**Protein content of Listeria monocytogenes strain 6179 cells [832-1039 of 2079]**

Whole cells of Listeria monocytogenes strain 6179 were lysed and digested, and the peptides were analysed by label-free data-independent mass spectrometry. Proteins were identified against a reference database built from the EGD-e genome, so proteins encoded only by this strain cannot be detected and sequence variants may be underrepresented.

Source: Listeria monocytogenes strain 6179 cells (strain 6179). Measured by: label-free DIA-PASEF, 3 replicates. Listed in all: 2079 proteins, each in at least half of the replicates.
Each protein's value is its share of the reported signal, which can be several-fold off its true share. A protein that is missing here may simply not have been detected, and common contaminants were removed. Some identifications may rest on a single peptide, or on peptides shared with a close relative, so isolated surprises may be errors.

| symbol | protein id | protein | share (%) | seen in |
| --- | --- | --- | --- | --- |
| lmo1153 | Q8Y7W6 | Lmo1153 protein | 0.017 | 3/3 |
| lmo2674 | Q8Y404 | Lmo2674 protein | 0.017 | 3/3 |
| lmo0186 | Q8YAE4 | Lmo0186 protein | 0.017 | 3/3 |
| lmo1721 | Q8Y6G6 | Lmo1721 protein | 0.017 | 3/3 |
| resE | Q8Y5V8 | histidine kinase | 0.017 | 3/3 |
| lmo1822 | Q8Y677 | 16S rRNA (cytosine(967)-C(5))-methyltransferase | 0.017 | 3/3 |
| lmo0884 | Q8Y8L3 | Coproporphyrinogen III oxidase | 0.017 | 3/3 |
| lysA | Q8Y5V3 | Diaminopimelate decarboxylase | 0.017 | 3/3 |
| lmo0137 | Q8YAI9 | Lmo0137 protein | 0.017 | 3/3 |
| lmo0685 | Q7AP82 | Lmo0685 protein | 0.017 | 3/3 |
| lmo1862 | Q8Y638 | Lmo1862 protein | 0.017 | 3/3 |
| mgsA | Q8Y5Z7 | Methylglyoxal synthase | 0.017 | 3/3 |
| arpJ | Q8Y527 | ArpJ protein | 0.017 | 3/3 |
| ftsK | Q8Y7A3 | DNA translocase FtsK | 0.017 | 3/3 |
| lmo1921 | Q8Y5Y2 | UPF0302 protein lmo1921 | 0.017 | 3/3 |
| dnaB | Q8Y6X0 | Chromosome replication initiation / membrane attachment protein DnaB | 0.017 | 3/3 |
| pyrR | Q8Y660 | Bifunctional protein PyrR | 0.017 | 3/3 |
| lmo2573 | Q8Y482 | Zinc-type alcohol dehydrogenase-like protein | 0.017 | 3/3 |
| lmo2486 | Q8Y4F8 | Lmo2486 protein | 0.017 | 3/3 |
| lmo1243 | Q8Y7N1 | Lmo1243 protein | 0.017 | 3/3 |
| cydD | Q8Y3W4 | CydD protein | 0.017 | 3/3 |
| nrdR | Q8Y6W9 | Transcriptional repressor NrdR | 0.017 | 3/3 |
| lmo0942 | Q8Y8G2 | Lmo0942 protein | 0.017 | 3/3 |
| pth | Q8YAD1 | Peptidyl-tRNA hydrolase | 0.017 | 3/3 |
| lmo1466 | Q8Y746 | Lmo1466 protein | 0.017 | 3/3 |
| purC | Q8Y6B9 | Phosphoribosylaminoimidazole-succinocarboxamide synthase | 0.017 | 3/3 |
| fsa_like | Q8Y990 | DHA Aldolase | 0.016 | 3/3 |
| lmo2161 | Q8Y5A7 | Lmo2161 protein | 0.016 | 3/3 |
| mraY | Q8Y5M0 | Phospho-N-acetylmuramoyl-pentapeptide-transferase | 0.016 | 3/3 |
| lmo1250 | Q8Y7M4 | Lmo1250 protein | 0.016 | 3/3 |
| lmo2834 | Q8Y3K1 | Lmo2834 protein | 0.016 | 2/3 |
| lmo1501 | Q92BL2 | UPF0473 protein lmo1501 | 0.016 | 3/3 |
| lmo0047 | Q8YAR7 | Lmo0047 protein | 0.016 | 3/3 |
| lmo2004 | Q8Y5Q2 | Lmo2004 protein | 0.016 | 3/3 |
| lmo0399 | Q92EN6 | Lmo0399 protein | 0.016 | 3/3 |
| tagH | Q8Y843 | Teichoic acids export ATP-binding protein TagH | 0.016 | 3/3 |
| lmo1704 | Q8Y6I0 | Lmo1704 protein | 0.016 | 2/3 |
| lmo1009 | Q8Y8A3 | Lmo1009 protein | 0.016 | 3/3 |
| hrcA | P0DJM4 | Heat-inducible transcription repressor HrcA | 0.016 | 3/3 |
| lmo0020 | Q8YAU3 | Lmo0020 protein | 0.016 | 3/3 |
| lmo1151 | Q8Y7W8 | Lmo1151 protein | 0.016 | 3/3 |
| lmo2412 | Q8Y4M5 | Lmo2412 protein | 0.016 | 3/3 |
| murI | Q8Y7N7 | Glutamate racemase | 0.016 | 3/3 |
| cinA | Q8Y793 | Putative competence-damage inducible protein | 0.016 | 3/3 |
| mogR | P0DJO8 | Motility gene repressor MogR | 0.016 | 3/3 |
| dnaG | P47762 | DNA primase | 0.016 | 3/3 |
| pbpB | Q8Y5L8 | PbpB protein | 0.016 | 3/3 |
| rsmH | Q8Y5L7 | Ribosomal RNA small subunit methyltransferase H | 0.016 | 3/3 |
| lmo2697 | Q8Y3Y2 | phosphoenolpyruvate--glycerone phosphotransferase | 0.016 | 3/3 |
| lmo2149 | Q8Y5B6 | Lmo2149 protein | 0.016 | 3/3 |
| lmo2160 | Q8Y5A8 | Lmo2160 protein | 0.016 | 3/3 |
| argF | Q8Y6U5 | Ornithine carbamoyltransferase | 0.016 | 3/3 |
| lmo0158 | Q8YAG8 | Lmo0158 protein | 0.016 | 3/3 |
| lmo2360 | Q8Y4S2 | Transmembrane protein | 0.016 | 3/3 |
| murA2 | Q8Y4A2 | UDP-N-acetylglucosamine 1-carboxyvinyltransferase 2 | 0.016 | 3/3 |
| panC | Q8Y602 | Pantothenate synthetase | 0.016 | 3/3 |
| lmo1782 | Q8Y6A9 | Lmo1782 protein | 0.016 | 3/3 |
| moaA | Q8Y870 | GTP 3',8-cyclase | 0.015 | 3/3 |
| lmo1408 | Q7AP72 | Lmo1408 protein | 0.015 | 3/3 |
| lmo1535 | Q8Y6Z5 | Probable transcriptional regulatory protein lmo1535 | 0.015 | 3/3 |
| lmo2123 | Q8Y5E1 | Lmo2123 protein | 0.015 | 3/3 |
| lmo2761 | Q8Y3S1 | Lmo2761 protein | 0.015 | 3/3 |
| lmo0234 | Q48762 | Uncharacterized PIN and TRAM-domain containing protein Lmo0234 | 0.015 | 3/3 |
| lmo2592 | Q8Y463 | Lmo2592 protein | 0.015 | 3/3 |
| lmo1091 | Q8Y827 | Lmo1091 protein | 0.015 | 3/3 |
| lmo0153 | Q8YAH3 | Lmo0153 protein | 0.015 | 2/3 |
| lmo2577 | Q8Y478 | Lmo2577 protein | 0.015 | 3/3 |
| ecfA1 | Q8Y454 | Energy-coupling factor transporter ATP-binding protein EcfA1 | 0.015 | 3/3 |
| pgdA | Q8Y9V5 | Peptidoglycan-N-acetylglucosamine deacetylase PgdA | 0.015 | 3/3 |
| lmo1235 | Q8Y7N9 | Aspartokinase | 0.015 | 3/3 |
| lmo0162 | Q8YAG4 | Lmo0162 protein | 0.015 | 3/3 |
| lmo2051 | Q8Y5K8 | endopeptidase La | 0.015 | 3/3 |
| lmo1528 | Q8Y702 | Lmo1528 protein | 0.015 | 3/3 |
| pyrE | Q8Y668 | Orotate phosphoribosyltransferase | 0.015 | 3/3 |
| lmo0584 | Q8Y9E6 | Lmo0584 protein | 0.015 | 3/3 |
| yidC1 | Q8Y7A9 | Membrane protein insertase YidC 1 | 0.015 | 3/3 |
| lmo0773 | Q8Y8W9 | Lmo0773 protein | 0.015 | 3/3 |
| lmo2550 | Q7AP48 | Lmo2550 protein | 0.015 | 3/3 |
| tdk | Q8Y4A7 | Thymidine kinase | 0.015 | 3/3 |
| lmo1196 | Q8Y7S5 | Lmo1196 protein | 0.015 | 3/3 |
| pepC | O69192 | Aminopeptidase C | 0.015 | 3/3 |
| opuCC | Q7AP67 | OpuCC protein | 0.015 | 3/3 |
| mrnC | Q8YAB0 | Mini-ribonuclease 3 | 0.015 | 3/3 |
| qoxA | Q8YAV0 | Quinol oxidase subunit 2 | 0.015 | 3/3 |
| lmo0194 | Q8YAD7 | ABC transporter, ATP-binding protein | 0.015 | 3/3 |
| xerD | Q8Y5V0 | Tyrosine recombinase XerD | 0.015 | 3/3 |
| noc | Q8Y3P1 | Nucleoid occlusion protein | 0.015 | 3/3 |
| spl | Q7AP49 | Peptidoglycan lytic protein P45 | 0.015 | 3/3 |
| lmo0008 | Q8YAV5 | Cardiolipin synthase | 0.015 | 3/3 |
| rlmN | Q8Y9P2 | Probable dual-specificity RNA methyltransferase RlmN | 0.015 | 3/3 |
| lmo2054 | P60415 | UPF0298 protein lmo2054 | 0.015 | 3/3 |
| lmo0926 | Q8Y8H7 | Lmo0926 protein | 0.015 | 3/3 |
| nanE | Q8Y3N4 | Putative N-acetylmannosamine-6-phosphate 2-epimerase | 0.015 | 3/3 |
| lmo0976 | Q8Y8D2 | Lmo0976 protein | 0.015 | 3/3 |
| lmo2450 | Q8Y4I9 | Lmo2450 protein | 0.015 | 3/3 |
| lmo1802 | Q8Y694 | UPF0122 protein lmo1802 | 0.014 | 3/3 |
| lmo0923 | Q8Y8H9 | Lmo0923 protein | 0.014 | 3/3 |
| srtA | Q8Y8H5 | Sortase A | 0.014 | 3/3 |
| lmo1304 | Q8Y7H5 | UPF0291 protein lmo1304 | 0.014 | 3/3 |
| lmo2590 | Q8Y465 | Iron-sulfur cluster carrier protein | 0.014 | 3/3 |
| lmo2763 | Q926Y4 | Permease IIC component | 0.014 | 3/3 |
| cheA | Q48768 | Chemotaxis protein CheA | 0.014 | 3/3 |
| lmo1143 | Q8Y7X6 | Lmo1143 protein | 0.014 | 3/3 |
| lmo0933 | Q8Y8H1 | Lmo0933 protein | 0.014 | 3/3 |
| fumC | Q8Y551 | Fumarate hydratase class II | 0.014 | 3/3 |
| lmo2662 | Q8Y415 | Lmo2662 protein | 0.014 | 3/3 |
| lmo1740 | Q8Y6E7 | Lmo1740 protein | 0.014 | 3/3 |
| lmo2386 | Q8Y4P9 | Lmo2386 protein | 0.014 | 3/3 |
| lmo1013 | Q8Y899 | Lmo1013 protein | 0.014 | 3/3 |
| dltC | Q9S389 | D-alanyl carrier protein | 0.014 | 3/3 |
| lmo2844 | Q8Y3J1 | Lmo2844 protein | 0.014 | 3/3 |
| lmo0012 | Q8YAV1 | phosphomevalonate kinase | 0.014 | 3/3 |
| engB | Q8Y6X3 | Probable GTP-binding protein EngB | 0.014 | 3/3 |
| lmo0513 | Q8Y9L4 | Lmo0513 protein | 0.014 | 3/3 |
| dnaA | Q8YAW2 | Chromosomal replication initiator protein DnaA | 0.014 | 3/3 |
| lmo0277 | Q8YA82 | Lmo0277 protein | 0.014 | 3/3 |
| lmo0847 | Q8Y8P9 | Lmo0847 protein | 0.014 | 3/3 |
| rnc | Q8Y691 | Ribonuclease 3 | 0.014 | 3/3 |
| murB | Q8Y776 | UDP-N-acetylenolpyruvoylglucosamine reductase | 0.014 | 3/3 |
| panD | Q8Y603 | Aspartate 1-decarboxylase | 0.014 | 3/3 |
| lmo2583 | Q8Y472 | Heme response regulator HssR | 0.014 | 3/3 |
| lmo0600 | Q8Y9D2 | Lmo0600 protein | 0.014 | 3/3 |
| lmo0412 | Q8Y9V8 | Lmo0412 protein | 0.014 | 3/3 |
| ackA2 | Q8Y7V1 | Acetate kinase 2 | 0.014 | 3/3 |
| lmo0900 | Q8Y8K1 | Lmo0900 protein | 0.014 | 3/3 |
| addB | Q8Y510 | ATP-dependent helicase/deoxyribonuclease subunit B | 0.014 | 3/3 |
| ecfA2 | Q8Y455 | Energy-coupling factor transporter ATP-binding protein EcfA2 | 0.014 | 3/3 |
| lmo0730 | Q8Y912 | Lmo0730 protein | 0.014 | 3/3 |
| lmo2694 | Q8Y3Y5 | Lmo2694 protein | 0.014 | 3/3 |
| lmo2452 | Q8Y4I7 | Lmo2452 protein | 0.014 | 3/3 |
| lmo1918 | Q8Y5Y5 | Lmo1918 protein | 0.014 | 3/3 |
| lmo2713 | Q8Y3W6 | Secreted protein with 1 GW repeat | 0.014 | 3/3 |
| lmo0267 | Q8YA92 | Lmo0267 protein | 0.014 | 3/3 |
| lmo1156 | Q8Y7W3 | Lmo1156 protein | 0.014 | 3/3 |
| rpiA | Q8Y8D3 | Ribose-5-phosphate isomerase A | 0.014 | 3/3 |
| lmo0387 | Q8Y9Y0 | Lmo0387 protein | 0.014 | 3/3 |
| fapR | Q8Y687 | Transcription factor FapR | 0.013 | 3/3 |
| lmo1616 | Q8Y6R7 | Lmo1616 protein | 0.013 | 3/3 |
| mfd | Q8YAD0 | Transcription-repair-coupling factor | 0.013 | 3/3 |
| lmo1684 | Q8Y6K0 | Lmo1684 protein | 0.013 | 3/3 |
| lmo1001 | Q8Y8A7 | Lmo1001 protein | 0.013 | 3/3 |
| lmo0818 | Q8Y8S6 | P-type Ca(2+) transporter | 0.013 | 3/3 |
| lmo0938 | Q8Y8G6 | protein-tyrosine-phosphatase | 0.013 | 3/3 |
| lmo0948 | Q8Y8F6 | Lmo0948 protein | 0.013 | 3/3 |
| lmo1209 | Q8Y7R2 | Corrinoid adenosyltransferase | 0.013 | 3/3 |
| lmo1644 | Q8Y6P0 | Lmo1644 protein | 0.013 | 3/3 |
| lmo0511 | Q8Y9L6 | Lmo0511 protein | 0.013 | 3/3 |
| lmo2514 | Q8Y4D5 | DegV domain-containing protein lmo2514 | 0.013 | 3/3 |
| tagD | Q8Y829 | Glycerol-3-phosphate cytidylyltransferase | 0.013 | 3/3 |
| lmo0902 | Q8Y8J9 | Lmo0902 protein | 0.013 | 3/3 |
| lmo0276 | Q8YA83 | Lmo0276 protein | 0.013 | 3/3 |
| lmo2216 | Q8Y560 | Lmo2216 protein | 0.013 | 3/3 |
| lmo2083 | Q8Y5H9 | Lmo2083 protein | 0.013 | 3/3 |
| lmo1073 | Q8Y845 | Lmo1073 protein | 0.013 | 3/3 |
| lmo0790 | Q8Y8V2 | Cys-tRNA(Pro)/Cys-tRNA(Cys) deacylase | 0.013 | 3/3 |
| lmo1649 | Q8Y6N5 | Lmo1649 protein | 0.013 | 3/3 |
| lmo2636 | Q8Y437 | FAD:protein FMN transferase | 0.013 | 3/3 |
| lmo0121 | Q8YAK3 | Lmo0121 protein | 0.013 | 3/3 |
| lmo1401 | Q8Y791 | Lmo1401 protein | 0.013 | 3/3 |
| lmo2762 | Q8Y3S0 | Lmo2762 protein | 0.013 | 3/3 |
| moaC | Q8Y871 | Cyclic pyranopterin monophosphate synthase | 0.013 | 3/3 |
| lmo0825 | Q8Y8R9 | 3-hydroxy-3-methylglutaryl coenzyme A reductase | 0.013 | 3/3 |
| coaX | Q8YAC5 | Type III pantothenate kinase | 0.013 | 3/3 |
| rpoE | Q8Y494 | Probable DNA-directed RNA polymerase subunit delta | 0.013 | 3/3 |
| lmo0689 | Q8Y948 | Lmo0689 protein | 0.013 | 3/3 |
| lmo2759 | Q8Y3S3 | Macro domain-containing protein lmo2759 | 0.013 | 3/3 |
| lmo0819 | Q8Y8S5 | Lmo0819 protein | 0.013 | 3/3 |
| lmo0593 | Q8Y9D7 | Lmo0593 protein | 0.013 | 3/3 |
| lmo1010 | Q8Y8A2 | Lmo1010 protein | 0.013 | 3/3 |
| lmo0009 | Q8YAV4 | Spermidine N(1)-acetyltransferase | 0.013 | 3/3 |
| dxr | Q8Y7G4 | 1-deoxy-D-xylulose 5-phosphate reductoisomerase | 0.013 | 3/3 |
| lmo1065 | Q8Y853 | UPF0637 protein lmo1065 | 0.013 | 3/3 |
| lmo1872 | Q8Y628 | Lmo1872 protein | 0.013 | 3/3 |
| rnz | Q8Y5S8 | Ribonuclease Z | 0.013 | 3/3 |
| lmo1791 | Q8Y6A4 | Lmo1791 protein | 0.012 | 3/3 |
| rho | Q8Y4A3 | Transcription termination factor Rho | 0.012 | 3/3 |
| lmo1080 | Q8Y838 | Lmo1080 protein | 0.012 | 3/3 |
| lmo0787 | Q8Y8V5 | Lmo0787 protein | 0.012 | 3/3 |
| lmo2709 | Q8Y3X0 | Lmo2709 protein | 0.012 | 3/3 |
| lmo0242 | Q8YAA9 | Lmo0242 protein | 0.012 | 3/3 |
| lmo0871 | Q92DE4 | Lmo0871 protein | 0.012 | 2/3 |
| lmo2755 | Q8Y3S6 | Lmo2755 protein | 0.012 | 3/3 |
| lmo1996 | Q8Y5R0 | Lmo1996 protein | 0.012 | 3/3 |
| lmo1253 | Q8Y7M1 | Trehalose operon repressor | 0.012 | 3/3 |
| lmo2839 | Q8Y3J6 | Lmo2839 protein | 0.012 | 3/3 |
| lmo2454 | Q8Y4I5 | Lmo2454 protein | 0.012 | 3/3 |
| divIB | Q8Y5M3 | Cell division protein DivIB | 0.012 | 3/3 |
| lmo2446 | Q8Y4J2 | Lmo2446 protein | 0.012 | 3/3 |
| lmo1994 | Q8Y5R2 | Lmo1994 protein | 0.012 | 3/3 |
| lmo2710 | Q8Y3W9 | Lmo2710 protein | 0.012 | 3/3 |
| rsbU | Q8Y8K7 | RsbU protein | 0.012 | 3/3 |
| lmo0425 | Q8Y9U5 | Lmo0425 protein | 0.012 | 3/3 |
| lmo0439 | Q8Y9T4 | Lmo0439 protein | 0.012 | 3/3 |
| lepA | Q8Y742 | Elongation factor 4 | 0.012 | 3/3 |
| lmo0370 | Q8Y9Z7 | Protein YjdM | 0.012 | 3/3 |
| lmo2564 | Q8Y491 | Probable tautomerase lmo2564 | 0.012 | 3/3 |
| lmo2156 | Q8Y5B1 | Lmo2156 protein | 0.012 | 3/3 |
| arcA | Q8YAS0 | Arginine deiminase | 0.012 | 3/3 |
| lmo0626 | Q8Y9A6 | Lmo0626 protein | 0.012 | 3/3 |
| rph | Q8Y7N6 | Ribonuclease PH | 0.012 | 3/3 |
| lmo2437 | Q8Y4K1 | Lmo2437 protein | 0.012 | 3/3 |
| secA2 | P0DJP3 | Protein translocase subunit SecA 2 | 0.012 | 3/3 |
| lmo0398 | Q8Y9X0 | Lmo0398 protein | 0.012 | 3/3 |
| lmo0619 | Q8Y9B3 | Lmo0619 protein | 0.012 | 3/3 |
| ltrC | Q8Y4N7 | Low temperature requirement C protein, also similar to B. subtilis YutG protein | 0.012 | 3/3 |
| xpt | Q8Y617 | Xanthine phosphoribosyltransferase | 0.012 | 3/3 |
| lmo0517 | Q8Y9L0 | Lmo0517 protein | 0.012 | 3/3 |
| lmo0078 | Q8YAN9 | Lmo0078 protein | 0.012 | 3/3 |